Title: Protein content of human A431 Sac1-degron cells treated with DMSO vehicle [1-401 of 8022]

A431 is a human epidermoid (skin squamous) carcinoma cell line that carries very high levels of the EGF receptor. These cells were engineered so that the phosphoinositide phosphatase Sac1 can be degraded rapidly when an auxin analogue is added. Here they received only the DMSO vehicle for 3 hours, so the sample shows the baseline whole-cell proteome.

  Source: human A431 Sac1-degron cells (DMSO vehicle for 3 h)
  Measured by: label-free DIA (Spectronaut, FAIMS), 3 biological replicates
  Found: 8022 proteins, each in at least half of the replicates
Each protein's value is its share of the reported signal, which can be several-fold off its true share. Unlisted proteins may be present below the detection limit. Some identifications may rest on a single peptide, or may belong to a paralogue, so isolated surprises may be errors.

KRT8 (Keratin, type II cytoskeletal 8): 19000 ppm; ACTG1 (Actin, cytoplasmic 2): 16000 ppm; H3C1 (Histone H3.1): 16000 ppm; KRT18 (Keratin, type I cytoskeletal 18): 11000 ppm; H2BC21 (Histone H2B type 2-E): 9900 ppm; H2AC18 (Histone H2A type 2-A): 9800 ppm; HSP90AB1 (Heat shock protein HSP 90-beta): 9400 ppm; HSP90B1 (Endoplasmin): 8300 ppm; EEF1A1 (Elongation factor 1-alpha 1): 7900 ppm; NCL (Nucleolin): 6700 ppm; ANXA2 (Annexin A2): 6100 ppm.
HSPE1 (10 kDa heat shock protein, mitochondrial): 5600 ppm; LGALS1 (Galectin-1): 5500 ppm; HSPA8 (Heat shock cognate 71 kDa protein): 5100 ppm; HNRNPA2B1 (Heterogeneous nuclear ribonucleoproteins A2/B1): 4800 ppm; SLC25A6 (ADP/ATP translocase 3): 4700 ppm; H2BC18/H2BC9 (Histone H2B type 2-F): 4700 ppm; ACTN1 (Alpha-actinin-1): 4400 ppm; NPM1 (Nucleophosmin): 4200 ppm; RPL6 (Large ribosomal subunit protein eL6): 4100 ppm; KRT13 (Keratin, type I cytoskeletal 13): 4000 ppm; TUBA1B (Tubulin alpha-1B chain): 3900 ppm.
ATP5F1A (ATP synthase F(1) complex subunit alpha, mitochondrial): 3500 ppm; ATP5F1B (ATP synthase F(1) complex subunit beta, mitochondrial): 3400 ppm; LMNA (Prelamin-A/C): 3300 ppm; YWHAB (14-3-3 protein beta/alpha): 3200 ppm; HNRNPC (Heterogeneous nuclear ribonucleoproteins C1/C2): 3200 ppm; PLEC (Plectin): 3100 ppm; HNRNPU (Heterogeneous nuclear ribonucleoprotein U): 3000 ppm; PDIA3 (Protein disulfide-isomerase A3): 2900 ppm; HSPA5 (Endoplasmic reticulum chaperone BiP): 2900 ppm; MDH2 (Malate dehydrogenase, mitochondrial): 2900 ppm; HNRNPH1 (Heterogeneous nuclear ribonucleoprotein H): 2800 ppm.
P4HB (Protein disulfide-isomerase): 2800 ppm; HSPD1 (60 kDa heat shock protein, mitochondrial): 2700 ppm; H4C1 (Histone H4): 2700 ppm; RPSA (Small ribosomal subunit protein uS2): 2600 ppm; EEF2 (Elongation factor 2): 2500 ppm; PKM (Pyruvate kinase PKM): 2500 ppm; EGFR (Epidermal growth factor receptor): 2500 ppm; SRSF3 (Serine/arginine-rich splicing factor 3): 2400 ppm; DDX5 (Probable ATP-dependent RNA helicase DDX5): 2200 ppm; RPS4X (Small ribosomal subunit protein eS4, X isoform): 2200 ppm; RPL27 (Large ribosomal subunit protein eL27): 2200 ppm.
SRSF1 (Serine/arginine-rich splicing factor 1): 2200 ppm; RACK1 (Small ribosomal subunit protein RACK1): 2200 ppm; PRDX1 (Peroxiredoxin-1): 2100 ppm; TSC22D3 (TSC22 domain family protein 3): 2000 ppm; RPL3 (Large ribosomal subunit protein uL3): 2000 ppm; HNRNPL (Heterogeneous nuclear ribonucleoprotein L): 2000 ppm; DDX39B (Spliceosome RNA helicase DDX39B): 2000 ppm; SNRPB (Small nuclear ribonucleoprotein-associated proteins B and B'): 2000 ppm; PHB1 (Prohibitin 1): 2000 ppm; HSP90AA1 (Heat shock protein HSP 90-alpha): 1900 ppm; NONO (Non-POU domain-containing octamer-binding protein): 1900 ppm.
TUFM (Elongation factor Tu, mitochondrial): 1900 ppm; RPS9 (Small ribosomal subunit protein uS4): 1900 ppm; SHMT2 (Serine hydroxymethyltransferase, mitochondrial): 1800 ppm; GAPDH (Glyceraldehyde-3-phosphate dehydrogenase): 1800 ppm; HNRNPK (Heterogeneous nuclear ribonucleoprotein K): 1800 ppm; RDX (Radixin): 1700 ppm; RPS25 (Small ribosomal subunit protein eS25): 1700 ppm; ACTA2/ACTG2 (Actin, aortic smooth muscle): 1700 ppm; RAB7A (Ras-related protein Rab-7a): 1700 ppm; HSPA1A/HSPA1B (Heat shock 70 kDa protein 1A): 1700 ppm; RPS8 (Small ribosomal subunit protein eS8): 1700 ppm.
KRT6A (Keratin, type II cytoskeletal 6A): 1600 ppm; YWHAZ (14-3-3 protein zeta/delta): 1600 ppm; FUBP1 (Far upstream element-binding protein 1): 1600 ppm; CCT8 (T-complex protein 1 subunit theta): 1600 ppm; LDHA (L-lactate dehydrogenase A chain): 1600 ppm; RPL15 (Large ribosomal subunit protein eL15): 1600 ppm; RAC1 (Ras-related C3 botulinum toxin substrate 1): 1600 ppm; CCT2 (T-complex protein 1 subunit beta): 1500 ppm; RPS16 (Small ribosomal subunit protein uS9): 1500 ppm; RPS2 (Small ribosomal subunit protein uS5): 1500 ppm; PCNA (Proliferating cell nuclear antigen): 1500 ppm.
SFI1 (Protein SFI1 homolog): 1500 ppm; ALDOA (Fructose-bisphosphate aldolase A): 1500 ppm; H1-4 (Histone H1.4): 1500 ppm; RPLP2 (Large ribosomal subunit protein P2): 1500 ppm; CTSD (Cathepsin D): 1400 ppm; RPL13 (Large ribosomal subunit protein eL13): 1400 ppm; TCP1 (T-complex protein 1 subunit alpha): 1400 ppm; DHX9 (ATP-dependent RNA helicase A): 1400 ppm; HNRNPF (Heterogeneous nuclear ribonucleoprotein F): 1400 ppm; EEF1D (Elongation factor 1-delta): 1400 ppm; ERCC6L2 (DNA excision repair protein ERCC-6-like 2): 1400 ppm.
RPL8 (Large ribosomal subunit protein uL2): 1400 ppm; AK2 (Adenylate kinase 2, mitochondrial): 1400 ppm; RPS3A (Small ribosomal subunit protein eS1): 1400 ppm; HSPA2 (Heat shock-related 70 kDa protein 2): 1400 ppm; VDAC2 (Non-selective voltage-gated ion channel VDAC2): 1400 ppm; LMNB1 (Lamin-B1): 1400 ppm; PRPF19 (Pre-mRNA-processing factor 19): 1300 ppm; TXNDC5 (Thioredoxin domain-containing protein 5): 1300 ppm; LMNB2 (Lamin-B2): 1300 ppm; PABPC1 (Polyadenylate-binding protein 1): 1300 ppm; ERH (Enhancer of rudimentary homolog): 1300 ppm.
RPL4 (Large ribosomal subunit protein uL4): 1300 ppm; SNRPD3 (Small nuclear ribonucleoprotein Sm D3): 1300 ppm; RPS19 (Small ribosomal subunit protein eS19): 1300 ppm; HNRNPDL (Heterogeneous nuclear ribonucleoprotein D-like): 1300 ppm; GANAB (Neutral alpha-glucosidase AB): 1300 ppm; VDAC1 (Non-selective voltage-gated ion channel VDAC1): 1300 ppm; RPS18 (Small ribosomal subunit protein uS13): 1200 ppm; ILF2 (Interleukin enhancer-binding factor 2): 1200 ppm; CCT3 (T-complex protein 1 subunit gamma): 1200 ppm; PPIB (Peptidyl-prolyl cis-trans isomerase B): 1200 ppm; RP1L1 (Retinitis pigmentosa 1-like 1 protein): 1200 ppm.
RPS15A (Small ribosomal subunit protein uS8): 1200 ppm; GOT2 (Aspartate aminotransferase, mitochondrial): 1200 ppm; PHB2 (Prohibitin-2): 1200 ppm; SRSF2 (Serine/arginine-rich splicing factor 2): 1200 ppm; RPS12 (Small ribosomal subunit protein eS12): 1200 ppm; KHSRP (Far upstream element-binding protein 2): 1200 ppm; GNB2 (Guanine nucleotide-binding protein G(I)/G(S)/G(T) subunit beta-2): 1100 ppm; PDIA4 (Protein disulfide-isomerase A4): 1100 ppm; RPN1 (Dolichyl-diphosphooligosaccharide--protein glycosyltransferase subunit 1): 1100 ppm; RPL35A (Large ribosomal subunit protein eL33): 1100 ppm; PLCB2 (1-phosphatidylinositol 4,5-bisphosphate phosphodiesterase beta-2): 1100 ppm.
CCT5 (T-complex protein 1 subunit epsilon): 1100 ppm; ENO1 (Alpha-enolase): 1100 ppm; ATP1A1 (Sodium/potassium-transporting ATPase subunit alpha-1): 1100 ppm; RPL10A (Large ribosomal subunit protein uL1): 1100 ppm; RAN (GTP-binding nuclear protein Ran): 1100 ppm; EEF1G (Elongation factor 1-gamma): 1100 ppm; PDIA6 (Protein disulfide-isomerase A6): 1100 ppm; XRCC5 (X-ray repair cross-complementing protein 5): 1100 ppm; CFAP210 (Cilia- and flagella- associated protein 210): 1000 ppm; RBBP4 (Histone-binding protein RBBP4): 1000 ppm; CCT4 (T-complex protein 1 subunit delta): 1000 ppm.
RPS13 (Small ribosomal subunit protein uS15): 1000 ppm; NPC2 (NPC intracellular cholesterol transporter 2): 1000 ppm; RCC1 (Regulator of chromosome condensation): 1000 ppm; MATR3 (Matrin-3): 1000 ppm; RPLP0 (Large ribosomal subunit protein uL10): 1000 ppm; RPL38 (Large ribosomal subunit protein eL38): 1000 ppm; AHCY (Adenosylhomocysteinase): 990 ppm; ILF3 (Interleukin enhancer-binding factor 3): 980 ppm; SRSF6 (Serine/arginine-rich splicing factor 6): 980 ppm; CS (Citrate synthase, mitochondrial): 970 ppm; RPS20 (Small ribosomal subunit protein uS10): 970 ppm.
RPL10 (Large ribosomal subunit protein uL16): 970 ppm; EZR (Ezrin): 960 ppm; TKT (Transketolase): 960 ppm; RBMX (RNA-binding motif protein, X chromosome): 950 ppm; ETFA (Electron transfer flavoprotein subunit alpha, mitochondrial): 950 ppm; PTBP1 (Polypyrimidine tract-binding protein 1): 950 ppm; RAB11A (Ras-related protein Rab-11A): 950 ppm; MAGEA4 (Melanoma-associated antigen 4): 920 ppm; RPL34 (Large ribosomal subunit protein eL34): 920 ppm; YWHAE (14-3-3 protein epsilon): 910 ppm; CD44 (CD44 antigen): 910 ppm.
RCN1 (Reticulocalbin-1): 910 ppm; SLC3A2 (Amino acid transporter heavy chain SLC3A2): 900 ppm; SF3B3 (Splicing factor 3B subunit 3): 900 ppm; H2AC4/H2AC25 (Histone H2A type 1-B/E): 890 ppm; HNRNPA3 (Heterogeneous nuclear ribonucleoprotein A3): 890 ppm; LDHB (L-lactate dehydrogenase B chain): 860 ppm; SNRPD2 (Small nuclear ribonucleoprotein Sm D2): 850 ppm; CALR (Calreticulin): 850 ppm; MYL4 (Myosin light chain 4): 840 ppm; MYL6 (Myosin light polypeptide 6): 830 ppm; PRKDC (DNA-dependent protein kinase catalytic subunit): 830 ppm.
ACTN4 (Alpha-actinin-4): 830 ppm; PA2G4 (Proliferation-associated protein 2G4): 820 ppm; SYNCRIP (Heterogeneous nuclear ribonucleoprotein Q): 820 ppm; CCT7 (T-complex protein 1 subunit eta): 820 ppm; HNRNPAB (Heterogeneous nuclear ribonucleoprotein A/B): 820 ppm; EIF4A3 (Eukaryotic initiation factor 4A-III): 820 ppm; HNRNPA1 (Heterogeneous nuclear ribonucleoprotein A1): 820 ppm; RPS10 (Small ribosomal subunit protein eS10): 810 ppm; PFN1 (Profilin-1): 790 ppm; MCM7 (DNA replication licensing factor MCM7): 790 ppm; RPL28 (Large ribosomal subunit protein eL28): 790 ppm.
LRRC59 (Leucine-rich repeat-containing protein 59): 780 ppm; RPL17 (Large ribosomal subunit protein uL22): 780 ppm; RPL21 (Large ribosomal subunit protein eL21): 770 ppm; KPNB1 (Importin subunit beta-1): 760 ppm; MCM3 (DNA replication licensing factor MCM3): 760 ppm; CTTN (Src substrate cortactin): 760 ppm; RPS27A (Ubiquitin-ribosomal protein eS31 fusion protein): 750 ppm; MCM2 (DNA replication licensing factor MCM2): 750 ppm; HMGA1 (High mobility group protein HMG-I/HMG-Y): 750 ppm; PUF60 (Poly(U)-binding-splicing factor PUF60): 750 ppm; SND1 (Staphylococcal nuclease domain-containing protein 1): 750 ppm.
RPS28 (Small ribosomal subunit protein eS28): 750 ppm; MCM6 (DNA replication licensing factor MCM6): 750 ppm; RPS21 (Small ribosomal subunit protein eS21): 740 ppm; RHOC (Rho-related GTP-binding protein RhoC): 740 ppm; RPL11 (Large ribosomal subunit protein uL5): 730 ppm; EEF1B2 (Elongation factor 1-beta): 730 ppm; RPL7A (Large ribosomal subunit protein eL8): 730 ppm; BAZ1A (Bromodomain adjacent to zinc finger domain protein 1A): 730 ppm; FLNA (Filamin-A): 720 ppm; MCM4 (DNA replication licensing factor MCM4): 720 ppm; RPS11 (Small ribosomal subunit protein uS17): 720 ppm.
RPL12 (Large ribosomal subunit protein uL11): 710 ppm; STIP1 (Stress-induced-phosphoprotein 1): 710 ppm; HNRNPH3 (Heterogeneous nuclear ribonucleoprotein H3): 710 ppm; H1-5 (Histone H1.5): 710 ppm; FLNB (Filamin-B): 700 ppm; ITGB1 (Integrin beta-1): 700 ppm; CTNNB1 (Catenin beta-1): 700 ppm; CCT6A (T-complex protein 1 subunit zeta): 690 ppm; ELAVL1 (ELAV-like protein 1): 690 ppm; HSPB1 (Heat shock protein beta-1): 690 ppm; SNRPA1 (U2 small nuclear ribonucleoprotein A'): 680 ppm.
ACADM (Medium-chain specific acyl-CoA dehydrogenase, mitochondrial): 680 ppm; RPL13A (Large ribosomal subunit protein uL13): 680 ppm; SRSF7 (Serine/arginine-rich splicing factor 7): 680 ppm; LRPPRC (Leucine-rich PPR motif-containing protein, mitochondrial): 680 ppm; TCOF1 (Treacle protein): 680 ppm; HYOU1 (Hypoxia up-regulated protein 1): 680 ppm; LIMA1 (LIM domain and actin-binding protein 1): 670 ppm; BSG (Basigin): 670 ppm; S100A11 (Protein S100-A11): 670 ppm; RSL1D1 (Ribosomal L1 domain-containing protein 1): 670 ppm; RPL23 (Large ribosomal subunit protein uL14): 660 ppm.
RPL18A (Large ribosomal subunit protein eL20): 660 ppm; OAT (Ornithine aminotransferase, mitochondrial): 660 ppm; FBL (rRNA 2'-O-methyltransferase fibrillarin): 650 ppm; VCP (Transitional endoplasmic reticulum ATPase): 650 ppm; LCP1 (Plastin-2): 640 ppm; SRRT (Serrate RNA effector molecule homolog): 630 ppm; RPS3 (Small ribosomal subunit protein uS3): 630 ppm; RPL7 (Large ribosomal subunit protein uL30): 630 ppm; CANX (Calnexin): 630 ppm; PRDX3 (Thioredoxin-dependent peroxide reductase, mitochondrial): 630 ppm; HSPH1 (Heat shock protein 105 kDa): 620 ppm.
XRCC6 (X-ray repair cross-complementing protein 6): 620 ppm; PHGDH (D-3-phosphoglycerate dehydrogenase): 620 ppm; TPI1 (Triosephosphate isomerase): 610 ppm; HLA-A (HLA class I histocompatibility antigen, A alpha chain): 610 ppm; ANP32A (Acidic leucine-rich nuclear phosphoprotein 32 family member A): 610 ppm; IER5 (Immediate early response gene 5 protein): 600 ppm; AKR1B1 (Aldo-keto reductase family 1 member B1): 600 ppm; EIF2S1 (Eukaryotic translation initiation factor 2 subunit 1): 600 ppm; SF3B2 (Splicing factor 3B subunit 2): 600 ppm; UQCRC1 (Cytochrome b-c1 complex subunit 1, mitochondrial): 590 ppm; TRAP1 (Heat shock protein 75 kDa, mitochondrial): 590 ppm.
EFTUD2 (116 kDa U5 small nuclear ribonucleoprotein component): 590 ppm; RPL36 (Large ribosomal subunit protein eL36): 580 ppm; S100A10 (Protein S100-A10): 580 ppm; CD151 (CD151 antigen): 580 ppm; EIF3A (Eukaryotic translation initiation factor 3 subunit A): 580 ppm; RPL30 (Large ribosomal subunit protein eL30): 580 ppm; FASN (Fatty acid synthase): 580 ppm; SF3B1 (Splicing factor 3B subunit 1): 570 ppm; MYH9 (Myosin-9): 570 ppm; RUVBL1 (RuvB-like 1): 570 ppm; RPL5 (Large ribosomal subunit protein uL18): 570 ppm.
EIF3F (Eukaryotic translation initiation factor 3 subunit F): 570 ppm; ERP44 (Endoplasmic reticulum resident protein 44): 570 ppm; MACROH2A1 (Core histone macro-H2A.1): 570 ppm; RPS5 (Small ribosomal subunit protein uS7): 570 ppm; PPIF (Peptidyl-prolyl cis-trans isomerase F, mitochondrial): 570 ppm; TRIM37 (E3 ubiquitin-protein ligase TRIM37): 560 ppm; EIF3C (Eukaryotic translation initiation factor 3 subunit C): 560 ppm; SARNP (SAP domain-containing ribonucleoprotein): 560 ppm; PSMB6 (Proteasome subunit beta type-6): 560 ppm; PSMA3 (Proteasome subunit alpha type-3): 550 ppm; CLTC (Clathrin heavy chain 1): 550 ppm.
RALY (RNA-binding protein Raly): 550 ppm; RPL23A (Large ribosomal subunit protein uL23): 550 ppm; DDB1 (DNA damage-binding protein 1): 550 ppm; CLTCL1 (Clathrin heavy chain 2): 540 ppm; S100A2 (Protein S100-A2): 540 ppm; SLC1A5 (Neutral amino acid transporter B(0)): 540 ppm; DDX27 (Probable ATP-dependent RNA helicase DDX27): 540 ppm; RUVBL2 (RuvB-like 2): 540 ppm; RPL27A (Large ribosomal subunit protein uL15): 540 ppm; ACADVL (Very long-chain specific acyl-CoA dehydrogenase, mitochondrial): 540 ppm; TXN (Thioredoxin): 540 ppm.
HADHB (Trifunctional enzyme subunit beta, mitochondrial): 530 ppm; EIF2S3 (Eukaryotic translation initiation factor 2 subunit 3): 530 ppm; DDX21 (Nucleolar RNA helicase 2): 530 ppm; CSTF2 (Cleavage stimulation factor subunit 2): 530 ppm; MYO1B (Unconventional myosin-Ib): 530 ppm; CPOX (Oxygen-dependent coproporphyrinogen-III oxidase, mitochondrial): 520 ppm; RPL22 (Large ribosomal subunit protein eL22): 520 ppm; GLUD1 (Glutamate dehydrogenase 1, mitochondrial): 520 ppm; PSMA5 (Proteasome subunit alpha type-5): 520 ppm; RPL9 (Large ribosomal subunit protein uL6): 520 ppm; GLS (Glutaminase kidney isoform, mitochondrial): 520 ppm.
RRS1 (Ribosome biogenesis regulatory protein homolog): 520 ppm; G3BP1 (Ras GTPase-activating protein-binding protein 1): 520 ppm; IMPDH2 (Inosine-5'-monophosphate dehydrogenase 2): 510 ppm; HNRNPD (Heterogeneous nuclear ribonucleoprotein D0): 510 ppm; S100A6 (Protein S100-A6): 510 ppm; MYBBP1A (Myb-binding protein 1A): 510 ppm; CORO1C (Coronin-1C): 510 ppm; NOLC1 (Nucleolar and coiled-body phosphoprotein 1): 510 ppm; CACNG6 (Voltage-dependent calcium channel gamma-6 subunit): 510 ppm; BCAP31 (B-cell receptor-associated protein 31): 510 ppm; CTSZ (Cathepsin Z): 510 ppm.
ATP1B3 (Sodium/potassium-transporting ATPase subunit beta-3): 510 ppm; CYC1 (Cytochrome c1, heme protein, mitochondrial): 500 ppm; GSTP1 (Glutathione S-transferase P): 500 ppm; COLGALT1 (Procollagen galactosyltransferase 1): 500 ppm; DHX15 (ATP-dependent RNA helicase DHX15): 500 ppm; COX5B (Cytochrome c oxidase subunit 5B, mitochondrial): 500 ppm; EIF4G1 (Eukaryotic translation initiation factor 4 gamma 1): 500 ppm; H2AC21 (Histone H2A type 2-B): 500 ppm; ATP5F1E/ATP5F1EP2 (ATP synthase F(1) complex subunit epsilon, mitochondrial): 500 ppm; ATP5PO (ATP synthase peripheral stalk subunit OSCP, mitochondrial): 500 ppm; BUB3 (Mitotic checkpoint protein BUB3): 500 ppm.
HDLBP (Vigilin): 500 ppm; CBX3 (Chromobox protein homolog 3): 490 ppm; SF3B6 (Splicing factor 3B subunit 6): 490 ppm; PSMA1 (Proteasome subunit alpha type-1): 490 ppm; COX4I1 (Cytochrome c oxidase subunit 4 isoform 1, mitochondrial): 480 ppm; TFRC (Transferrin receptor protein 1): 480 ppm; GNL3 (Guanine nucleotide-binding protein-like 3): 480 ppm; FSCN1 (Fascin): 480 ppm; HNRNPH2 (Heterogeneous nuclear ribonucleoprotein H2): 480 ppm; GTF2I (General transcription factor II-I): 480 ppm; NOMO2 (BOS complex subunit NOMO2): 470 ppm.
CAPRIN1 (Caprin-1): 470 ppm; EIF4B (Eukaryotic translation initiation factor 4B): 470 ppm; IDH3A (Isocitrate dehydrogenase [NAD] subunit alpha, mitochondrial): 470 ppm; DEK (Protein DEK): 470 ppm; MYDGF (Myeloid-derived growth factor): 470 ppm; SNRNP200 (U5 small nuclear ribonucleoprotein 200 kDa helicase): 470 ppm; PGAM5 (Serine/threonine-protein phosphatase PGAM5, mitochondrial): 470 ppm; EIF3E (Eukaryotic translation initiation factor 3 subunit E): 460 ppm; CHERP (Calcium homeostasis endoplasmic reticulum protein): 460 ppm; CLIC1 (Chloride intracellular channel protein 1): 460 ppm; GFM1 (Elongation factor G, mitochondrial): 460 ppm.
DDX1 (ATP-dependent RNA helicase DDX1): 460 ppm; PTGES3 (Prostaglandin E synthase 3): 460 ppm; CAV1 (Caveolin-1): 460 ppm; SLC7A5 (Large neutral amino acids transporter small subunit 1): 460 ppm; TMEM43 (Transmembrane protein 43): 460 ppm; SFPQ (Splicing factor, proline- and glutamine-rich): 460 ppm; SFN (14-3-3 protein sigma): 460 ppm; GMPS (GMP synthase [glutamine-hydrolyzing]): 460 ppm; RPL18 (Large ribosomal subunit protein eL18): 460 ppm; COPB2 (Coatomer subunit beta'): 460 ppm; HNRNPA0 (Heterogeneous nuclear ribonucleoprotein A0): 460 ppm.
HNRNPR (Heterogeneous nuclear ribonucleoprotein R): 460 ppm; ACO2 (Aconitate hydratase, mitochondrial): 450 ppm; XRN2 (5'-3' exoribonuclease 2): 450 ppm; DDX3X (ATP-dependent RNA helicase DDX3X): 450 ppm; HSD17B4 (Peroxisomal multifunctional enzyme type 2): 450 ppm; PSAP (Prosaposin): 450 ppm; DSP (Desmoplakin): 450 ppm; BRIX1 (Ribosome biogenesis protein BRX1 homolog): 450 ppm; HADHA (Trifunctional enzyme subunit alpha, mitochondrial): 440 ppm; FXR2 (RNA-binding protein FXR2): 440 ppm; ITGA6 (Integrin alpha-6): 440 ppm.
RRBP1 (Ribosome-binding protein 1): 440 ppm; RPS17 (Small ribosomal subunit protein eS17): 440 ppm; RBM14 (RNA-binding protein 14): 440 ppm; SF1 (Splicing factor 1): 440 ppm; PRDX2 (Peroxiredoxin-2): 440 ppm; HNRNPUL1 (Heterogeneous nuclear ribonucleoprotein U-like protein 1): 440 ppm; ACAT1 (Acetyl-CoA acetyltransferase, mitochondrial): 430 ppm; MAL2 (Protein MAL2): 430 ppm; F11R (Junctional adhesion molecule A): 430 ppm; RPS29 (Small ribosomal subunit protein uS14): 430 ppm; HEXB (Beta-hexosaminidase subunit beta): 430 ppm.
ITGB4 (Integrin beta-4): 430 ppm; COX6B1 (Cytochrome c oxidase subunit 6B1): 430 ppm; RPS14 (Small ribosomal subunit protein uS11): 430 ppm; PGK1 (Phosphoglycerate kinase 1): 430 ppm; RAP1B (Ras-related protein Rap-1b): 430 ppm; KRT39 (Keratin, type I cytoskeletal 39): 430 ppm; CTNNA1 (Catenin alpha-1): 430 ppm; JUP (Junction plakoglobin): 430 ppm; NUDT21 (Cleavage and polyadenylation specificity factor subunit 5): 420 ppm; EIF3B (Eukaryotic translation initiation factor 3 subunit B): 420 ppm; ANP32B (Acidic leucine-rich nuclear phosphoprotein 32 family member B): 420 ppm.
DAZAP1 (DAZ-associated protein 1): 420 ppm; RPL26 (Large ribosomal subunit protein uL24): 420 ppm; EPPK1 (Epiplakin): 420 ppm; SF3A1 (Splicing factor 3A subunit 1): 420 ppm; PSMC2 (26S proteasome regulatory subunit 7): 420 ppm; FH (Fumarate hydratase, mitochondrial): 420 ppm; PSMD13 (26S proteasome non-ATPase regulatory subunit 13): 420 ppm; MT-CO2 (Cytochrome c oxidase subunit 2): 410 ppm; PDLIM1 (PDZ and LIM domain protein 1): 410 ppm; PNN (Pinin): 410 ppm; PABPC4 (Polyadenylate-binding protein 4): 410 ppm.
CSE1L (Exportin-2): 410 ppm; RBM3 (RNA-binding protein 3): 410 ppm; PSMA4 (Proteasome subunit alpha type-4): 410 ppm; AHSA1 (Activator of 90 kDa heat shock protein ATPase homolog 1): 410 ppm; HNRNPUL2 (Heterogeneous nuclear ribonucleoprotein U-like protein 2): 410 ppm; ATP5PD (ATP synthase peripheral stalk subunit d, mitochondrial): 400 ppm; DLG4 (Disks large homolog 4): 400 ppm; ATP2A2 (Sarcoplasmic/endoplasmic reticulum calcium ATPase 2): 400 ppm; H2AZ1/H2AZ2 (Histone H2A.Z): 400 ppm; RAB2A (Ras-related protein Rab-2A): 400 ppm; CNBP (CCHC-type zinc finger nucleic acid binding protein): 400 ppm.
ANXA1 (Annexin A1): 400 ppm; NAMPT (Nicotinamide phosphoribosyltransferase): 400 ppm; ERP29 (Endoplasmic reticulum resident protein 29): 400 ppm; DDX17 (Probable ATP-dependent RNA helicase DDX17): 400 ppm; MTREX (Exosome RNA helicase MTR4): 400 ppm.

Simple-epithelial keratins 8 and 18, together with keratin 13, rank among the most abundant proteins, as expected for a carcinoma line of epithelial origin. Histones, actin, chaperones such as HSP90 and endoplasmin, and translation factors make up much of the rest of the top. EGFR is also near the top, in line with the receptor amplification this line is known for.